## Kdo2-Lipid A for 24 hours in compactin-treated mouse RAW 264.7 macrophages: fatty acids and eicosanoids

Compactin (mevastatin) inhibits HMG-CoA reductase and so blocks cholesterol and isoprenoid synthesis. Kdo2-Lipid A is a defined lipopolysaccharide component that activates macrophages through TLR4. Here RAW 264.7 mouse macrophages given compactin plus Kdo2-Lipid A for 24 hours are compared with cells given compactin alone, isolating the inflammatory stimulus in statin-treated cells.

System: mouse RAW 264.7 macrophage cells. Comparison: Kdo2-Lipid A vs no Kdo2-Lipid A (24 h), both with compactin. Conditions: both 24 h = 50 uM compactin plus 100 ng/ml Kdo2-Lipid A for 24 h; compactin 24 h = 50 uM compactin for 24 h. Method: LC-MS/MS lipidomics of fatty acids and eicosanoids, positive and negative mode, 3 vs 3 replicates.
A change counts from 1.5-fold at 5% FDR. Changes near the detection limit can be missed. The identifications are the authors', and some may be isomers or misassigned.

Of 38 compounds tested, 4 were higher and none lower in “both 24 h” than in “compactin 24 h”.

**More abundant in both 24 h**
15-deoxy-PGD2: 140x, 3/3 agree; 15-deoxy-PGJ2: 49x, 3/3 agree; 11-HETE: 4.9x, 3/3 agree; Mead acid: 3x, 3/3 agree.

15-Deoxy-PGD2, 15-deoxy-PGJ2 and 11-HETE rise, reflecting cyclooxygenase-driven prostaglandin D2 production after stimulation. Mead acid, which cells make when essential fatty acids are scarce, shows a smaller increase.